**YBR287W (Uncharacterized transporter YBR287W) in Saccharomyces cerevisiae**

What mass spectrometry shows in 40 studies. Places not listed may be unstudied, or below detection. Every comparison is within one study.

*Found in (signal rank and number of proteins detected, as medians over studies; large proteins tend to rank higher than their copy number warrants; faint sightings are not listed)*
meiotic cells  #1800 of 2600 (1 study)
cultured cells  #2200 of 3800 (28 studies, middle half 1600 to 2500)

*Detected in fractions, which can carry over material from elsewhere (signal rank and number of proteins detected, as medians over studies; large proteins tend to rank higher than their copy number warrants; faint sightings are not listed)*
cultured cells, vacuolar membrane  #150 of 2600 (1 study)
cultured cells, carbonate-washed membranes  #770 of 2900 (1 study)
cultured cells, 6,000 g pellet  #1100 of 4000 (1 study)

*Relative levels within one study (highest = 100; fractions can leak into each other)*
fractions of cultured cells: carbonate-washed membranes 100, ER membranes, Rtn1 immunoisolation 77, crude membranes 42, whole 15
fractions of cultured cells: 6,000 g pellet 100, 12,000 g pellet 62, 3,000 g pellet 62, 1,000 g pellet 42, down to 78,000 g pellet 7

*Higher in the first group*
tunicamycin (4 h) vs untreated, in wild-type Saccharomyces cerevisiae cells grown in SCD medium: 2.3-fold (n=4)
tunicamycin (4 h) vs untreated, in rpn4 deletion cells, in wild-type Saccharomyces cerevisiae cells grown in SCD medium: 2.1-fold (n=4)
nitrogen limitation (C/N 30) vs carbon limitation, in Saccharomyces cerevisiae chemostat cultures at dilution rate 0.2 per hour: 2.3-fold (n=2)
nitrogen limitation (C/N 50) vs carbon limitation, in Saccharomyces cerevisiae chemostat cultures at dilution rate 0.2 per hour: 2-fold (n=2)
spe1 deletion vs wild type, both under 6 h nitrogen starvation, in Saccharomyces cerevisiae BY4741 yeast cells: 1.7-fold (n=4)
41°C for 4 h vs 25°C, in wild-type, in Saccharomyces cerevisiae BY4741 cells grown in YPD: 2.7-fold (n=3)
vps1 deletion vs wild type, in vacuoles isolated from Saccharomyces cerevisiae cells: 2.7-fold (n=3)

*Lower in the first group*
Hsf1 depletion with Msn2/Msn4 deletion vs control strain, at 37 °C for 30 min, in Saccharomyces cerevisiae anchor-away strain cells: 1.9-fold (n=3)
pho81 deletion vs wild type, both under phosphate starvation, in Saccharomyces cerevisiae W303-derived yeast cells: 1.7-fold (n=3)
desiccated and rehydrated soluble fraction vs total lysate, in clarified lysate of Saccharomyces cerevisiae BY4742 cells from log-phase culture: 3.1-fold (n=3)
oleate vs glucose as carbon source, in whole cells of Saccharomyces cerevisiae strain BY4741: 3.8-fold (n=4)

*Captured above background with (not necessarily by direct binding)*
His-Hsc82 pull-down vs untagged strain pull-down, in cobalt-affinity pull-downs from UV-irradiated Saccharomyces cerevisiae W303 cells: quantified only in His-Hsc82 WT (n=3)
Mcm4-GFP pull-down vs untagged control, both untreated, in GFP-trap pull-downs from Saccharomyces cerevisiae W303 cells: 2.9-fold (n=4)

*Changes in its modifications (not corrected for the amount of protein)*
S228 phosphorylation (P38355): rapamycin for 1 h vs untreated, in npr1 deletion cells, in Saccharomyces cerevisiae cells grown in synthetic dextrose complete medium: 4.9-fold higher (n=3)
S228 phosphorylation (P38355): nitrogen starvation vs exponential growth, wild type, in Saccharomyces cerevisiae wild-type cells grown in synthetic dextrose complete medium: 5.5-fold higher (n=6)
S228 phosphorylation (P38355): starvation vs exponential growth, in Saccharomyces cerevisiae BY4741 cells: 1.8-fold lower (n=2)
S231 phosphorylation (P38355): rapamycin for 1 h vs untreated, in npr1 deletion cells, in Saccharomyces cerevisiae cells grown in synthetic dextrose complete medium: 2.8-fold higher (n=3)
S231 phosphorylation (P38355): nitrogen starvation vs exponential growth, wild type, in Saccharomyces cerevisiae wild-type cells grown in synthetic dextrose complete medium: 1.6-fold higher (n=6)
S232 phosphorylation (P38355): nitrogen starvation vs exponential growth, wild type, in Saccharomyces cerevisiae wild-type cells grown in synthetic dextrose complete medium: 3-fold higher (n=6)
S233 phosphorylation (P38355): rapamycin for 1 h vs untreated, in npr1 deletion cells, in Saccharomyces cerevisiae cells grown in synthetic dextrose complete medium: 1.8-fold higher (n=3)
S234 phosphorylation (P38355): 8 days of starvation vs exponential growth, both untreated, in Saccharomyces cerevisiae cells grown in SD medium: 3.9-fold lower (n=3)